Title: DHX36 – ATP-dependent DNA/RNA helicase DHX36 in Bos taurus

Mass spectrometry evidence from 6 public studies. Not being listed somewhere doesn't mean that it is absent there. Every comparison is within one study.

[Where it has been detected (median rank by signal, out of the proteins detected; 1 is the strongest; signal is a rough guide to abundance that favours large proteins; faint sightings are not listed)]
  4-6 cell embryo	#540 of 1600 (1 study)
  8-12 cell embryo	#700 of 1600 (1 study)
  embryo	#830 of 1700 (1 study)
  blastocyst	#1300 of 2000 (1 study)
  granulosa cells	#2000 of 4100 (1 study)
  arcuate nucleus	#2400 of 4300 (1 study)
  kidney	#3200 of 5200 (1 study)
  myoblasts	#3400 of 4800 (1 study)